## LOC100499849 – Prefoldin subunit 4, Glycine max

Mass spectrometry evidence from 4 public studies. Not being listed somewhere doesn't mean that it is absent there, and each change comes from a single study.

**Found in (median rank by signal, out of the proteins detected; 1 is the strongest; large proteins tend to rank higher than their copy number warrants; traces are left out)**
  radicle: no. 1300 of 3100 (1 study)
  alternative protein food: no. 2100 of 4300 (1 study)
  root: no. 2800 of 5500 (1 study)
  seed: no. 2200 of 3500 (1 study)